== Protein composition of commercial tofu (1 to 190 of 1335) ==

Tofu is an unfermented soybean product made by coagulating soy milk with salts or acid and pressing the curd. It provides a soybean reference alongside fermented soy foods.

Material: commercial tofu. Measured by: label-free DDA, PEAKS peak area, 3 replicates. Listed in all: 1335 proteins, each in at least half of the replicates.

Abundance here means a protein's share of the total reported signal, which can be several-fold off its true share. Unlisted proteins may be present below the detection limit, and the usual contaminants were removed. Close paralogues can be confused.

1. GY4 (Glycinin G4) — 210000 ppm
2. GY1 (Glycinin G1) — 190000 ppm
3. GY2 (Glycinin G2) — 140000 ppm
4. CG-2 (Beta-conglycinin alpha subunit 2) — 91000 ppm
5. CG-3 (Beta-conglycinin alpha subunit 1) — 91000 ppm
6. KTI3 (Trypsin inhibitor A) — 51000 ppm
7. GY3 (Glycinin G3) — 42000 ppm
8. LOX1.3 (Seed linoleate 9S-lipoxygenase-3) — 18000 ppm
9. LOX1.1 (Seed linoleate 13S-lipoxygenase-1) — 17000 ppm
10. LE1 (Lectin) — 11000 ppm
11. SBP (Sucrose-binding protein) — 9600 ppm
12. PM31 (Seed maturation protein PM31) — 8800 ppm
13. P29531 (P24 oleosin isoform B) — 7500 ppm
14. GLYMA_02G145700 (Cupin type-1 domain-containing protein) — 7400 ppm
15. P19594 (2S seed storage albumin protein) — 7000 ppm
16. BG (Basic 7S globulin) — 6400 ppm
17. GLYMA_13G035200 (Alcohol dehydrogenase 1) — 6200 ppm
18. Q8RVH5 (Basic 7S globulin 2) — 5000 ppm
19. LOC100785689 (CBS domain-containing protein) — 3900 ppm
20. P01055 (Bowman-Birk type proteinase inhibitor) — 3300 ppm
21. GLYMA_10G246500 (Cupin type-1 domain-containing protein) — 3200 ppm
22. GLYMA_14G117700 (Bowman-Birk serine protease inhibitors family domain-containing protein) — 2800 ppm
23. GLYMA_06G283900 (Seed biotin-containing protein SBP65) — 2400 ppm
24. LOC547892 (Napin-type 2S albumin 1) — 2400 ppm
25. CG-4 (Beta-conglycinin beta subunit 2) — 2300 ppm
26. P01064 (Bowman-Birk type proteinase inhibitor D-II) — 2200 ppm
27. KTI1 (Uncharacterized protein) — 2200 ppm
28. LOC100809384 (Uncharacterized protein) — 2100 ppm
29. LOC100797606 (Formate dehydrogenase mitochondrial) — 2000 ppm
30. Gm (Protein disulfide-isomerase) — 1700 ppm
31. GLYMA_09G185500 (Dehydrin) — 1700 ppm
32. LOC100306353 (Oleosin) — 1600 ppm
33. P01071 (Trypsin inhibitor B) — 1500 ppm
34. GLYMA_20G233000 (Seed maturation protein PM34) — 1500 ppm
35. LOC100783902 (Glyceraldehyde-3-phosphate dehydrogenase) — 1400 ppm
36. LOX2 (Lipoxygenase) — 1300 ppm
37. P34 (Maturing seed protein) — 1200 ppm
38. LOC100798239 (Uncharacterized protein) — 1100 ppm
39. GLYMA_10G189900 (EF-hand domain-containing protein) — 1000 ppm
40. GLYMA_12G071600 (Cupin type-1 domain-containing protein) — 990 ppm
41. LOC100306653 (Uncharacterized protein) — 890 ppm
42. SBP65 (Seed biotin-containing protein SBP65) — 800 ppm
43. GLYMA_13G291800 (Seed biotin-containing protein SBP65) — 800 ppm
44. GLYMA_06G078700 (Oleosin) — 750 ppm
45. GLYMA_20G147600 (SMP domain-containing protein) — 740 ppm
46. LOC100301903 (Oleosin) — 720 ppm
47. GLYMA_11G153800 (Annexin) — 680 ppm
48. GLYMA_20G196600 (Oleosin) — 650 ppm
49. LOC100527731 (Bet v I/Major latex protein domain-containing protein) — 630 ppm
50. GLYMA_09G192800 (Glutaredoxin-dependent peroxiredoxin) — 620 ppm
51. LOC100813415 (Cupin type-1 domain-containing protein) — 610 ppm
52. LOC100788357 (Tr-type G domain-containing protein) — 570 ppm
53. LOC100500475 (SHSP domain-containing protein) — 560 ppm
54. PM39 (Low-temperature-induced 65 kDa protein) — 540 ppm
55. MAT1 (Maturation protein) — 500 ppm
56. LOC100305847 (Uncharacterized protein) — 470 ppm
57. PM22 (Seed maturation protein PM22) — 450 ppm
58. GLYMA_07G034800 (Lipoxygenase) — 390 ppm
59. EU4 (Urease) — 390 ppm
60. LOC100804300 (UspA domain-containing protein) — 350 ppm
61. LOC100786618 (Late embryogenesis abundant protein ECP63-like domain-containing protein) — 330 ppm
62. LOC100306570 (Glutathione peroxidase) — 330 ppm
63. IFR2 (Isoflavone reductase homolog 2) — 310 ppm
64. GLYMA_02G222400 (Fructose-bisphosphate aldolase) — 310 ppm
65. gGmpm9 (Maturation protein) — 300 ppm
66. LOC100797948 (ATP synthase subunit beta) — 290 ppm
67. LOC100809281 (SMP domain-containing protein) — 280 ppm
68. LOC100815550 (Lipoxygenase) — 280 ppm
69. LOC547643 (5-methyltetrahydropteroyltriglutamate--homocysteine S-methyltransferase) — 270 ppm
70. LOC100500307 (Uncharacterized protein) — 260 ppm
71. GLYMA_10G247500 (SMP domain-containing protein) — 260 ppm
72. LOC100805754 (Gamma-interferon-inducible lysosomal thiol reductase) — 250 ppm
73. LOC100796009 (Formate dehydrogenase mitochondrial) — 250 ppm
74. LOC100792416 (EF-hand domain-containing protein) — 240 ppm
75. LOC100801918 (Alcohol dehydrogenase) — 240 ppm
76. GLYMA_06G012100 (NmrA-like domain-containing protein) — 240 ppm
77. TEFS1 (Elongation factor 1-alpha) — 230 ppm
78. LOC100779764 (Large ribosomal subunit protein uL4 C-terminal domain-containing protein) — 230 ppm
79. PARP3 (Protein ADP-ribosyltransferase PARP3) — 230 ppm
80. LOC100820616 (Peroxiredoxin) — 220 ppm
81. GLYMA_11G252800 (DUF1264 domain-containing protein) — 220 ppm
82. P29530 (P24 oleosin isoform A) — 220 ppm
83. GLYMA_13G189500 (Cysteine proteinase inhibitor) — 210 ppm
84. LOC100817318 (Non-specific lipid-transfer protein) — 210 ppm
85. P93164 (Gamma-glutamyl hydrolase) — 210 ppm
86. GLYMA_02G005500 (Malate dehydrogenase) — 200 ppm
87. GLYMA_02G047800 (40S ribosomal protein S4) — 190 ppm
88. pGmPM18 (35 kDa seed maturation protein) — 190 ppm
89. TENA_E (Probable bifunctional TENA-E protein) — 180 ppm
90. CYP2 (Peptidyl-prolyl cis-trans isomerase 2) — 180 ppm
91. LOC732637 (Lea protein) — 180 ppm
92. Mdh1 (Malate dehydrogenase) — 170 ppm
93. LOC100811654 (60S ribosomal protein L12) — 160 ppm
94. Cyp1 (Peptidyl-prolyl cis-trans isomerase 1) — 160 ppm
95. GLYMA_04G195100 (Translation elongation factor EF1B beta/delta subunit guanine nucleotide exchange domain-containing protein) — 160 ppm
96. LOC100776634 (oligopeptidase A) — 150 ppm
97. LOC547931 (Beta-amylase) — 150 ppm
98. LOC100817746 (Large ribosomal subunit protein uL18 C-terminal eukaryotes domain-containing protein) — 150 ppm
99. LOC100813605 (GTP-binding nuclear protein) — 150 ppm
100. GLYMA_08G341900 (Uncharacterized protein) — 140 ppm, detected in 2 of 3
101. LOC100816855 (Translation elongation factor EF1B beta/delta subunit guanine nucleotide exchange domain-containing protein) — 140 ppm
102. GLYMA_05G004300 (Oleosin) — 140 ppm
103. LOC100813342 (Ribosomal protein L30 ferredoxin-like fold domain-containing protein) — 140 ppm
104. LOC100786733 (40S ribosomal protein S12) — 130 ppm
105. LOC100500093 (40S ribosomal protein S12) — 130 ppm
106. LOC100527742 (Trypsin inhibitor 26 kDa isoform) — 130 ppm
107. LOC100801440 (Low-temperature-induced 65 kDa protein) — 130 ppm
108. EU3 (CobW/HypB/UreG nucleotide-binding domain-containing protein) — 130 ppm
109. GLYMA_08G165400 (Phosphoglycerate kinase) — 120 ppm
110. GmPM12 (Dehydrin) — 120 ppm
111. PM30 (Seed maturation protein PM30) — 120 ppm
112. PGMPM10 (51 kDa seed maturation protein) — 120 ppm
113. P01063 (Bowman-Birk type proteinase inhibitor C-II) — 120 ppm
114. LOC100810363 (S5 DRBM domain-containing protein) — 120 ppm
115. GLYMA_15G088300 (Uncharacterized protein) — 120 ppm
116. EF1BGAMMA3 (EF1Bgamma class glutathione S-transferase) — 120 ppm
117. GLYMA_03G205800 (40S ribosomal protein S28) — 120 ppm
118. AAT (Aspartate aminotransferase) — 120 ppm
119. LOC100783652 (methenyltetrahydrofolate cyclohydrolase) — 120 ppm
120. LOC100037475 (Calreticulin) — 120 ppm
121. GLYMA_10G293800 (formate--tetrahydrofolate ligase) — 110 ppm
122. LOC100808230 (Cytosol aminopeptidase domain-containing protein) — 110 ppm
123. LOC100811084 (phosphopyruvate hydratase) — 110 ppm
124. O22518 (Small ribosomal subunit protein uS2) — 110 ppm
125. GLYMA_15G108400 (Lactoylglutathione lyase) — 110 ppm
126. LOC100817464 (thioredoxin-dependent peroxiredoxin) — 110 ppm
127. GLYMA_05G211100 (Plectin/eS10 N-terminal domain-containing protein) — 100 ppm
128. LOC100813286 (Methanethiol oxidase) — 100 ppm
129. LOC100306406 (Translocon-associated protein subunit beta) — 100 ppm
130. LOC100798680 (Cell division cycle protein 48 homolog) — 100 ppm
131. LOC100810595 (Calnexin) — 98 ppm
132. GLYMA_13G073200 (Translation elongation factor EF1B beta/delta subunit guanine nucleotide exchange domain-containing protein) — 98 ppm
133. LOC100790098 (Uncharacterized protein) — 97 ppm
134. ATPA (ATP synthase subunit alpha, mitochondrial) — 93 ppm
135. TCTP (Translationally-controlled tumor protein homolog) — 92 ppm
136. LOC100779947 (5-methyltetrahydropteroyltriglutamate--homocysteine S-methyltransferase) — 91 ppm
137. LOC100527838 (Large ribosomal subunit protein uL2 C-terminal domain-containing protein) — 90 ppm
138. LOC100809872 (Oleosin) — 90 ppm
139. LOC100800747 (KH type-2 domain-containing protein) — 90 ppm
140. ANNEXIN (Annexin) — 89 ppm
141. LOC100794481 (Ribonuclease) — 88 ppm
142. GLYMA_05G243800 (Uncharacterized protein) — 87 ppm
143. GLYMA_19G232100 (Large ribosomal subunit protein uL15/eL18 domain-containing protein) — 86 ppm
144. GSTU18 (glutathione transferase) — 86 ppm
145. LOC100790112 (UTP--glucose-1-phosphate uridylyltransferase) — 86 ppm
146. LOC100800668 (Enoyl reductase (ER) domain-containing protein) — 83 ppm
147. GLYMA_15G038100 (Triose-phosphate isomerase) — 82 ppm
148. MP2 (Late embryongenesis abundant protein) — 80 ppm
149. LOC100814192 (fructokinase) — 80 ppm
150. LOC100805016 (Uncharacterized protein) — 80 ppm
151. Q39836 (Small ribosomal subunit protein RACK1) — 79 ppm
152. GLYMA_03G168700 (S-(hydroxymethyl)glutathione dehydrogenase) — 79 ppm
153. GLYMA_16G106300 (60S ribosomal protein L13) — 79 ppm
154. GLYMA_16G096200 (Lipoxygenase domain-containing protein) — 78 ppm, detected in 2 of 3
155. GLYMA_03G200600 (thioredoxin-dependent peroxiredoxin) — 77 ppm
156. GLYMA_03G103300 (Large ribosomal subunit protein uL18 C-terminal eukaryotes domain-containing protein) — 76 ppm
157. LOC100794783 (Oleosin) — 76 ppm
158. LOC100802045 (Sucrose synthase) — 75 ppm
159. LOC100811253 (Thioredoxin domain-containing protein) — 75 ppm
160. LOC100499665 (40S ribosomal protein S14) — 75 ppm
161. GLYMA_20G168100 (60S ribosomal protein L3) — 74 ppm
162. RPS13 (Small ribosomal subunit protein uS15) — 74 ppm
163. KTI-2 (Kunitz trypsin protease inhibitor) — 74 ppm
164. GSTL5 (In2-1 protein) — 73 ppm
165. GLYMA_13G336200 (Triosephosphate isomerase) — 70 ppm
166. GLYMA_19G177200 (GST N-terminal domain-containing protein) — 70 ppm
167. CHI1A (Chalcone--flavanone isomerase 1A) — 69 ppm
168. DHAR1 (glutathione dehydrogenase (ascorbate)) — 68 ppm
169. LOC100781537 (RanBD1 domain-containing protein) — 68 ppm
170. LOC100305517 (Glutaredoxin domain-containing protein) — 68 ppm
171. RBCS1 (Ribulose bisphosphate carboxylase small subunit, chloroplastic 1) — 68 ppm
172. GLYMA_20G164700 (GH18 domain-containing protein) — 67 ppm
173. LOC100800029 (Plastid lipid-associated protein/fibrillin conserved domain-containing protein) — 66 ppm
174. LOC100170734 (acetyl-CoA C-acyltransferase) — 66 ppm
175. LOC100776330 (Elongation factor 1-alpha) — 64 ppm
176. LOC100306624 (60S ribosomal protein L35) — 63 ppm
177. LOC100779969 (SHSP domain-containing protein) — 62 ppm
178. LOC100808747 (Small ribosomal subunit protein eS1) — 62 ppm
179. LOC100787686 (Cytosol aminopeptidase domain-containing protein) — 61 ppm
180. LOC100779791 (T-complex protein 1 subunit eta) — 61 ppm
181. LOC100796543 (RRM domain-containing protein) — 61 ppm
182. GLYMA_13G177800 (40S ribosomal protein S6) — 61 ppm
183. LOC100777928 (Uncharacterized protein) — 60 ppm
184. RBCS2 (Ribulose bisphosphate carboxylase small subunit, chloroplastic 2) — 60 ppm
185. LOC100807342 (Glyceraldehyde-3-phosphate dehydrogenase) — 60 ppm
186. LOC100787183 (T-complex protein 1 subunit epsilon) — 59 ppm
187. GLYMA_17G223300 (Uncharacterized protein) — 59 ppm
188. RBCS (Ribulose bisphosphate carboxylase small subunit, chloroplastic) — 59 ppm
189. GLYMA_20G167600 (40S ribosomal protein S18) — 58 ppm
190. LOC100776354 (40S ribosomal protein S27) — 58 ppm

Glycinins and beta-conglycinins, the two main soybean storage globulins, dominate. They are followed by Kunitz and Bowman-Birk trypsin inhibitors, lipoxygenases, lectin and oleosins from seed oil bodies.